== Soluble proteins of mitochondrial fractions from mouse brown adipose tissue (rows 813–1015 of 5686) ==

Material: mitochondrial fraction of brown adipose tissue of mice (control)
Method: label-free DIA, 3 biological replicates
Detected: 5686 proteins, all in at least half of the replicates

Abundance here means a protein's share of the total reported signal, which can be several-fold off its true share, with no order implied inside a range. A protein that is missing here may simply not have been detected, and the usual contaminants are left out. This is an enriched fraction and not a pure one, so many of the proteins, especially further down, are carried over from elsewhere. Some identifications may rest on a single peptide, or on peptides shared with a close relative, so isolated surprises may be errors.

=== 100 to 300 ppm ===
9530053A07Rik, RIKEN cDNA 9530053A07 gene
Abhd12, Lysophosphatidylserine lipase ABHD12
Abhd6, Monoacylglycerol lipase ABHD6
Actn4, Alpha-actinin-4
Adck1, AarF domain-containing protein kinase 1
Amacr, Alpha-methylacyl-CoA racemase
Ank2, Ankyrin-2
Arhgdia, Rho GDP-dissociation inhibitor 1
Arl8a, ADP-ribosylation factor-like protein 8A
Atp6v1a, V-type proton ATPase catalytic subunit A
Atp6v1g1, V-type proton ATPase subunit G 1
B2m, Beta-2-microglobulin
Bcap31, B-cell receptor-associated protein 31
Bckdk, Branched-chain alpha-ketoacid dehydrogenase kinase
Brcc3, Lys-63-specific deubiquitinase BRCC36
Ca4, Carbonic anhydrase 4
Capza1, F-actin-capping protein subunit alpha
Card19, Caspase recruitment domain-containing protein 19
Cbr1, Carbonyl reductase [NADPH] 1
Cfl1, Cofilin-1
Chchd6, MICOS complex subunit Mic25
Cisd3, CDGSH iron-sulfur domain-containing protein 3, mitochondrial
Ckb, Creatine kinase B-type
Coa5, Cytochrome c oxidase assembly factor 5
Cox7a2, Cytochrome c oxidase subunit 7A2, mitochondrial
Cox7b, Cytochrome c oxidase subunit 7B, mitochondrial
Cox7c, Cytochrome c oxidase subunit 7C, mitochondrial
Cpq, Carboxypeptidase Q
Cpt1a, Carnitine O-palmitoyltransferase 1, liver isoform
Crls1, Cardiolipin synthase (CMP-forming)
Cry2, Cryptochrome-2
Csad, Cysteine sulfinic acid decarboxylase
Dmac1, Distal membrane-arm assembly complex protein 1
Dpm1, Dolichol-phosphate mannosyltransferase subunit 1
Dysf, Dysferlin
Ebp, 3-beta-hydroxysteroid-Delta(8),Delta(7)-isomerase
Eif3a, Eukaryotic translation initiation factor 3 subunit A
Eif3c, Eukaryotic translation initiation factor 3 subunit C
Emc2, ER membrane protein complex subunit 2
Emc3, ER membrane protein complex subunit 3
Erap1, Endoplasmic reticulum aminopeptidase 1
Ergic1, Endoplasmic reticulum-Golgi intermediate compartment protein 1
Ethe1, Persulfide dioxygenase ETHE1, mitochondrial
Fxn, Frataxin, mitochondrial
Gadd45gip1, Large ribosomal subunit protein mL64
Galnt2, Polypeptide N-acetylgalactosaminyltransferase 2
Gbe1, 1,4-alpha-glucan-branching enzyme
Gfm2, Ribosome-releasing factor 2, mitochondrial
Glb1, Beta-galactosidase
Glod4, Glyoxalase domain-containing protein 4
Gm56451, Predicted gene, 56451
Grin3b, Glutamate receptor ionotropic, NMDA 3B
Gsn, Gelsolin
Gsto1, Glutathione S-transferase omega-1
Gstp1, Glutathione S-transferase P 1
Hacd2, Very-long-chain (3R)-3-hydroxyacyl-CoA dehydratase 2
Hnrnpa2b1, Heterogeneous nuclear ribonucleoproteins A2/B1
Hnrnpm, Heterogeneous nuclear ribonucleoprotein M
Hspg2, Basement membrane-specific heparan sulfate proteoglycan core protein
Htra2, Serine protease HTRA2, mitochondrial
Immp1l, Mitochondrial inner membrane protease subunit 1
Isoc2b, Isochorismatase domain-containing protein 2B
Itgb1, Integrin beta-1
Itpr1, Inositol 1,4,5-trisphosphate-gated calcium channel ITPR1
Ldhb, L-lactate dehydrogenase B chain
Lrp1, Prolow-density lipoprotein receptor-related protein 1
Lyrm7, Complex III assembly factor LYRM7
Marchf5, E3 ubiquitin-protein ligase MARCHF5
Mesd, LRP chaperone MESD
Mlycd, Malonyl-CoA decarboxylase, mitochondrial
Mmab, Corrinoid adenosyltransferase MMAB
Mrpl1, Large ribosomal subunit protein uL1m
Mrpl17, Large ribosomal subunit protein bL17m
Mrpl19, Large ribosomal subunit protein bL19m
Mrpl24, Large ribosomal subunit protein uL24m
Mrpl38, Large ribosomal subunit protein mL38
Mrpl41, Large ribosomal subunit protein mL41
Mrpl49, Large ribosomal subunit protein mL49
Mrps15, Small ribosomal subunit protein uS15m
Mrps18a, Large ribosomal subunit protein mL66
Mrps18b, Small ribosomal subunit protein mS40
Mrps2, Small ribosomal subunit protein uS2m
Mrps6, Small ribosomal subunit protein bS6m
Mthfsl, 5-formyltetrahydrofolate cyclo-ligase
Naxd, ATP-dependent (S)-NAD(P)H-hydrate dehydratase
Ndufa3, NADH dehydrogenase [ubiquinone] 1 alpha subcomplex subunit 3
Ndufaf1, Complex I intermediate-associated protein 30, mitochondrial
Ndufaf5, Arginine-hydroxylase NDUFAF5, mitochondrial
Ndufb2, NADH dehydrogenase [ubiquinone] 1 beta subcomplex subunit 2, mitochondrial
Nlrx1, NLR family member X1
Nmnat3, Nicotinamide/nicotinic acid mononucleotide adenylyltransferase 3
Nsf, Vesicle-fusing ATPase
Nubpl, Iron-sulfur cluster transfer protein NUBPL
Nucb1, Nucleobindin-1
Oat, Ornithine aminotransferase, mitochondrial
Osbpl11, Oxysterol-binding protein-related protein 11
Oxnad1, Oxidoreductase NAD-binding domain-containing protein 1
Pacsin2, Protein kinase C and casein kinase substrate in neurons protein 2
Park7, Parkinson disease protein 7 homolog
Pars2, Probable proline--tRNA ligase, mitochondrial
Pdcd6, Programmed cell death protein 6
Pdcd6ip, Programmed cell death 6-interacting protein
Pex14, Peroxisomal membrane protein PEX14
Pfkl, ATP-dependent 6-phosphofructokinase, liver type
Pgam2, Phosphoglycerate mutase 2
Pgls, 6-phosphogluconolactonase
Pgm1, Phosphoglucomutase-1
Phldb1, Pleckstrin homology-like domain family B member 1
Pitrm1, Presequence protease, mitochondrial
Pm20d1, N-fatty-acyl-amino acid synthase/hydrolase PM20D1
Ppp2r5a, Serine/threonine-protein phosphatase 2A 56 kDa regulatory subunit alpha isoform
Ppt1, Palmitoyl-protein thioesterase 1
Prdx6, Peroxiredoxin-6
Prkar2a, Protein kinase, cAMP dependent regulatory, type II alpha
Prxl2b, Prostamide/prostaglandin F synthase
Psmc3, 26S proteasome regulatory subunit 6A
Rab2a, Ras-related protein Rab-2A
Rab6a, Ras-related protein Rab-6A
Ran, GTP-binding nuclear protein Ran
Rap1b, Ras-related protein Rap-1b
Rbp4, Retinol-binding protein 4
Reep5, Receptor expression-enhancing protein
Romo1, Reactive oxygen species modulator 1
Rpl10, Large ribosomal subunit protein uL16
Rpl10a, Ribosomal protein
Rpl19, Large ribosomal subunit protein eL19
Rpl26, Large ribosomal subunit protein uL24
Rpl28, Large ribosomal subunit protein eL28
Rpl36, Large ribosomal subunit protein eL36
Rps10, Small ribosomal subunit protein eS10
Rps15a, Small ribosomal subunit protein uS8
Rps27, Small ribosomal subunit protein eS27
Rras, Ras-related protein R-Ras
Rtn4, Reticulon-4
S100a13, Protein S100-A13
Sar1a, GTP-binding protein SAR1a
Scarb2, Lysosome membrane protein 2
Serbp1, SERPINE1 mRNA-binding protein 1
Serpina1a, Alpha-1-antitrypsin 1-1
Sgpl1, Sphingosine-1-phosphate lyase 1
Sh3glb1, Endophilin-B1
Sirt2, NAD-dependent protein deacetylase sirtuin-2
Sirt3, NAD-dependent protein deacetylase sirtuin-3
Slc25a12, Electrogenic aspartate/glutamate antiporter SLC25A12, mitochondrial
Slc27a2, Long-chain fatty acid transport protein 2
Slc30a9, Proton-coupled zinc antiporter SLC30A9, mitochondrial
Slc6a2, Sodium-dependent noradrenaline transporter
Snx1, Sorting nexin-1
Snx2, Sorting nexin-2
Spns1, Protein spinster homolog 1
Spr, Sepiapterin reductase
Ssr3, Translocon-associated protein subunit gamma
Ssr4, Translocon-associated protein subunit delta
Stip1, Stress-induced-phosphoprotein 1
Stom, Stomatin
Stt3b, Dolichyl-diphosphooligosaccharide--protein glycosyltransferase subunit STT3B
Stx7, Syntaxin-7
Supv3l1, ATP-dependent RNA helicase SUPV3L1, mitochondrial
Syde2, Synapse defective 1, Rho GTPase, homolog 2 (C. elegans)
Taco1, Translational activator of cytochrome c oxidase 1
Tdrkh, Tudor and KH domain-containing protein
Tefm, Transcription elongation factor, mitochondrial
Tgm2, Protein-glutamine gamma-glutamyltransferase 2
Tha1, L-threonine aldolase
Timm10, Mitochondrial import inner membrane translocase subunit Tim10
Timm10b, Mitochondrial import inner membrane translocase subunit Tim10 B
Timm21, Mitochondrial import inner membrane translocase subunit Tim21
Tln1, Talin-1
Tmem109, Voltage-gated monoatomic cation channel TMEM109
Tmem94, Transmembrane protein 94
Trim23, E3 ubiquitin-protein ligase TRIM23
Tubal3, Tubulin alpha chain-like 3
Txn, Thioredoxin
Txndc12, Thioredoxin domain-containing protein 12
Txndc5, Thioredoxin domain-containing protein 5
Uba1, Ubiquitin-like modifier-activating enzyme 1
Uggt1, UDP-glucose:glycoprotein glucosyltransferase 1
Ugt1a7, UDP-glucuronosyltransferase 1A7
Uqcc2, Ubiquinol-cytochrome c reductase complex assembly factor 2
Uqcc6, Ubiquinol-cytochrome c reductase complex assembly factor 6
Vma21, Vacuolar ATPase assembly integral membrane protein Vma21
Vps4b, Vacuolar protein sorting-associated protein 4B
Vti1b, Vesicle transport through interaction with t-SNAREs 1B homolog
Vwa5a, von Willebrand factor A domain-containing protein 5A
Yme1l1, ATP-dependent zinc metalloprotease YME1L1
Ywhaq, 14-3-3 protein theta

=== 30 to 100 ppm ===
Acox3, Peroxisomal acyl-coenzyme A oxidase 3
Atp6v0d1, V-type proton ATPase subunit d 1
Baz1b, Tyrosine-protein kinase BAZ1B
Cavin2, Caveolae-associated protein 2
Cct3, T-complex protein 1 subunit gamma
Cd1d1, Antigen-presenting glycoprotein CD1d1
Comtd1, Catechol O-methyltransferase domain-containing protein 1
Cryz, Quinone oxidoreductase
Ddhd2, Triacylglycerol hydrolase DDHD2
Gfer, FAD-linked sulfhydryl oxidase ALR
Gm20498, Cytochrome c oxidase assembly protein COX16 homolog, mitochondrial
H2-D1, H-2 class I histocompatibility antigen, D-B alpha chain
Hspa1a, Heat shock 70 kDa protein 1A
Ppp2r1b, Serine/threonine-protein phosphatase 2A 65 kDa regulatory subunit A beta isoform
Rdh14, Retinol dehydrogenase 14
Rps15, Small ribosomal subunit protein uS19
Tmem126b, Complex I assembly factor TMEM126B, mitochondrial